**Akkermansia muciniphila Large ribosomal subunit protein uL3 (rplC)**

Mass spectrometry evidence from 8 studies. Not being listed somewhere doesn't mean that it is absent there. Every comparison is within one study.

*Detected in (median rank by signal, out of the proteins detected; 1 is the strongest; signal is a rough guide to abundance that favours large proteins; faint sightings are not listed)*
• cultured cells; rank 48 of 1400 (6 studies, 11 to 210)
• feces (Mus musculus with Bacteroides caecimuris with Akkermansia muciniphila); rank 1000 of 3900 (1 study)

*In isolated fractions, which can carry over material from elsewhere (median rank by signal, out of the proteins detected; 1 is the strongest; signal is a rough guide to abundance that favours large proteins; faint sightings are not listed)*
• cultured cells, extracellular vesicles; rank 79 of 1400 (2 studies, 14 to 140)
• cultured cells, EV-free supernatant; rank 200 of 1000 (1 study)

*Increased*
• added Akkermansia muciniphila vs Bacteroides caecimuris alone, in control mice, in feces of gnotobiotic mice colonized with Bacteroides caecimuris: quantified only in wild type, +Akkermansia (n=6)
• added Akkermansia muciniphila vs Bacteroides caecimuris alone, in Hsp60-deleted mice, in feces of gnotobiotic mice colonized with Bacteroides caecimuris: quantified only in Hsp60 deletion, +Akkermansia (n=6)

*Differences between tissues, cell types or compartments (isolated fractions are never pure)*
• extracellular vesicles vs EV-free supernatant, in secreted fractions of Akkermansia muciniphila culture medium: 3.2× higher (n=3)